Protein content of human skeletal muscle biopsies from healthy controls (1 to 316 of 3169)

These are skeletal muscle biopsies from adults without muscle disease. They serve as the reference for biopsies from patients with myopathy.

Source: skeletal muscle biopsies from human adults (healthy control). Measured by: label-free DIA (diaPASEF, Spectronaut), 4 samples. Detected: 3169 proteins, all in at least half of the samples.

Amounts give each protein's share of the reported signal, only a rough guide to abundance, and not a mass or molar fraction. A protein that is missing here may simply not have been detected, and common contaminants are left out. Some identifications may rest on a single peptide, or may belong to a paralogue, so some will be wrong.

symbol	accession	abundance (ppm)
TTN	Q8WZ42	170000
MYH1	P12882	57000
MYH7	P12883	55000
NEB	A0A087X1N7	44000
ACTC1	P68032	25000
MYBPC1	Q00872	19000
CKM	P06732	19000
MYH2	Q9UKX2	19000
FLNC	Q14315	18000
ACTN2	P35609	17000
MYL1	P05976	16000
HBB	P68871	12000
ALDOA	P04075	12000
PYGM	P11217	11000
ACTN1	P12814	9400
MYL3	P08590	9200
MYL2	P10916	9100
MYL11	Q96A32	8400
MYOM2	P54296	8200
TPM2	P07951	8100
CA3	P07451	8000
DES	P17661	7800
COL6A3	P12111	7100
TPM3	P06753	6800
PLEC	Q15149	6600
VIM	P08670	6000
HBA1	P69905	5800
ENO3	P13929	5700
TNNC1	P63316	5500
CRYAB	P02511	5300
HSPB1	P04792	5200
MYH3	P11055	5100
ALB	P02768	5100
MYL4	P12829	5000
TPM1	Q6ZN40	5000
MYOM1	A8MX12	4900
ATP2A2	P16615	4600
HSPA8	P11142	3800
LDHA	P00338	3700
ATP2A1	O14983	3700
TPI1	P60174	3600
AK1	P00568	3500
PYGB	P11216	3400
TNNT1	P13805	3300
FHL1	Q5JXI8	3200
FLNA	P21333	3200
GAPDH	P04406	3100
HSPA1A/HSPA1B	P0DMV8	3100
TNNC2	P02585	3000
ACTN3	Q08043	3000
PGK1	P00558	2900
MB	P02144	2900
MDH2	P40926	2900
ATP5F1B	P06576	2800
MYOT	A0A0C4DFM5	2800
MYBPC2	Q14324	2800
PKM	P14618	2800
AGL	P35573	2700
ATP5F1A	P25705	2700
PFKM	P08237	2600
MDH1	P40925	2500
MYH8	P13535	2500
MYOM3	Q5VTT5	2500
OBSCN	A6NGQ3	2400
PGM1	P36871	2400
TNNT3	P45378	2300
KLHL41	O60662	2200
SLC25A4	P12235	2200
ENO1	P06733	2200
PDLIM3	Q53GG5	2100
ANXA6	P08133	2100
GOT1	P17174	2000
TNNI1	P19237	2000
H4C1	P62805	2000
APOA1	P02647	2000
RYR1	P21817	1900
TUBB4B	P68371	1900
HADHB	P55084	1900
IDH2	P48735	1800
CKB	P12277	1800
ACO2	Q99798	1800
PRDX6	P30041	1800
AHNAK	Q09666	1700
LMNA	P02545	1600
PDLIM5	Q96HC4	1600
LDB3	O75112	1600
CASQ1	P31415	1600
TRIM72	Q6ZMU5	1600
CKMT2	P17540	1600
COL6A1	P12109	1600
GPI	P06744	1500
COL6A2	P12110	1500
DMD	P11532	1500
SLC25A6	P12236	1400
SRL	Q86TD4	1400
HADHA	P40939	1400
PEBP1	P30086	1400
MYH4	Q9Y623	1300
IGHG1	P01857	1300
ANXA2	P07355	1300
EEF1A1/EEF1A1P5	P68104	1300
SERPINA1	P01009	1300
H2AZ1/H2AZ2	P0C0S5	1300
PRDX3	P30048	1300
ACTA1	P68133	1200
FLNB	O75369	1200
MYL6	P60660	1200
SYNM	O15061	1200
CS	O75390	1200
UBB	B4DV12	1200
CFL2	Q9Y281	1200
HSPG2	P98160	1200
COL1A2	P08123	1200
PGAM1	P18669	1100
BIN1	O00499	1100
ACAT1	P24752	1100
FABP3	P05413	1100
TUBA1B	P68363	1100
COL1A1	P02452	1000
HSPB6	O14558	1000
TNNI2	P48788	1000
ACADVL	P49748	1000
GPD1	P21695	1000
ACTB/ACTG1	P60709	990
PRDX1	Q06830	930
MYOZ1	Q9NP98	910
LAMA2	P24043	910
HSP90AA1	P07900	910
PADI2	Q9Y2J8	910
EEF2	P13639	900
AMPD1	P23109	900
UBN2	Q6ZU65	890
CAPZA2	P47755	880
P4HB	P07237	880
CASQ2	O14958	870
PRDX2	P32119	870
TF	P02787	870
CA1	P00915	840
SYNPO2	Q9UMS6	840
VDAC1	P21796	820
VCL	P18206	800
MYL6B	P14649	790
PFN1	P07737	780
EEF1A2	Q05639	770
HSPA2	P54652	770
HSP90B1	P14625	770
MAP4	E7EVA0	760
IGKC	P01834	760
FGB	P02675	750
OGDH	Q02218	730
GSTM2	P28161	730
VDAC2	P45880	730
HBD	P02042	720
GOT2	P00505	710
UGP2	Q16851	700
APOBEC2	Q9Y235	700
MYH9	P35579	690
NRAP	Q86VF7	690
SELENBP1	Q13228	690
YWHAG	P61981	690
LMCD1	Q9NZU5	650
SOD2	P04179	650
DYSF	O75923	650
VCP	P55072	640
LGALS1	P09382	640
NPEPPS	P55786	640
GSN	A0A0A0MS51	640
XIRP1	Q702N8	640
NNT	Q13423	630
UQCRC1	P31930	630
DYNC1H1	Q14204	620
LAMB2	P55268	610
YWHAE	P62258	600
PGAM2	P15259	590
ATP5PO	P48047	570
SPTB	P11277	560
ANXA5	P08758	560
CYB5R1	Q9UHQ9	560
PYGL	P06737	550
LDHB	P07195	550
LAMC1	P11047	550
IMMT	Q16891	550
LUM	P51884	530
POTEF	A5A3E0	530
ATP5PD	O75947	530
PARK7	Q99497	520
HSPA5	P11021	520
KLHL40	Q2TBA0	520
COL3A1	P02461	520
HSPA9	P38646	520
ADSS1	Q8N142	510
C3	P01024	510
MT-CO2	P00403	510
SPTAN1	Q13813	510
H1-2	P16403	500
PDIA3	P30101	490
GSTO1	P78417	490
SLC25A12	O75746	480
NIPSNAP2	O75323	470
ACSL1	P33121	470
APOB	P04114	460
CMBL	Q96DG6	460
RDX	P35241	460
S100A1	P23297	460
CYCS	P99999	450
DCN	P07585	450
ATP5F1C	P36542	450
GYS1	P13807	450
HADH	Q16836	440
PDLIM7	Q9NR12	440
SDHB	P21912	440
HSP90AB1	P08238	430
GDI2	P50395	430
NDUFA9	Q16795	420
NACA	E9PAV3	420
NDUFS1	P28331	410
PACSIN3	Q9UKS6	410
ACADM	P11310	410
SYNPO2L	Q9H987	410
NUMA1	Q14980	400
ANXA1	P04083	400
H2BC12/H2BC12L/H2BC5/…	O60814	400
TUBB	P07437	400
PDHB	P11177	400
WDR1	O75083	400
HSPB2	Q16082	390
UQCRFS1	P47985	390
UQCRC2	P22695	380
PRELP	P51888	380
ESD	P10768	380
NES	P48681	380
NDUFS3	O75489	380
FBN1	P35555	370
GSTP1	P09211	370
COL4A2	P08572	370
MYOZ2	Q9NPC6	370
HSPB7	Q9UBY9	360
ANKRD2	Q9GZV1	360
H2AC20/H2AC18	Q16777	360
ATP5MF-PTCD1	C9JJT5	360
UBA1	P22314	360
SLC25A3	Q00325	360
PBXIP1	Q96AQ6	350
CAP2	P40123	350
FGG	P02679	350
ATP5PB	P24539	350
ACYP2	P14621	350
PKM	H3BR70	340
TCAP	O15273	340
SMYD1	Q8NB12	340
NDRG2	Q9UN36	340
HSPD1	P10809	340
FN1	P02751	340
FH	P07954	330
NDUFV2	P19404	330
CAPN3	P20807	330
HP	P00738	330
NDUFA13	Q9P0J0	330
RPS7	P62081	330
A2M	P01023	330
PPIA	P62937	320
CRAT	P43155	320
ETFB	P38117	320
CA2	P00918	320
ALDH1A1	P00352	310
LAP3	P28838	310
DLAT	P10515	310
PPP2R1A	P30153	310
ORM2	P19652	300
TNXB	A0A3B3ISX9	300
ARL6IP5	O75915	300
HLA-B	P01889	300
ALDH2	P05091	300
SPTBN1	Q01082	300
TLN1	Q9Y490	300
NID1	P14543	300
PSME1	Q06323	300
DPYSL3	Q14195	300
NDUFV1	P49821	300
FBP2	O00757	290
TMOD4	Q9NZQ9	290
AKR1B1	P15121	290
CSRP3	P50461	290
ATP1A2	P50993	290
GLO1	Q04760	290
FGA	P02671	290
NDUFA4	O00483	290
COX4I1	P13073	280
TGFBI	Q15582	280
CLTC	Q00610	280
HPX	P02790	280
UQCRB	P14927	280
TPM4	P67936	270
PREP	P48147	270
PHB2	Q99623	270
XIRP2	A4UGR9	270
SERPINA3	P01011	270
SVIL	O95425	270
COX5B	P10606	270
CYC1	P08574	270
HK1	P19367	270
COQ8A	Q8NI60	270
PLIN4	A0A0J9YXN7	270
MYOM1	P52179	260
STIP1	P31948	260
ATP5ME	P56385	260
MYH11	P35749	260
TAGLN	Q01995	260
SLC25A11	Q02978	260
RNH1	P13489	260
ALDOC	P09972	260
VPS35L	Q7Z3J2	260
CAND2	O75155	260
IGLL5	B9A064	250
HSPE1	P61604	250
CACNA2D1	P54289	250

Titin leads the list, followed by fast and slow myosin heavy chains (MYH1, MYH7), nebulin, and further down MYH2, creatine kinase M and glycolytic enzymes, as expected for mixed-fibre adult skeletal muscle. Hemoglobin chains and albumin come from blood in the tissue.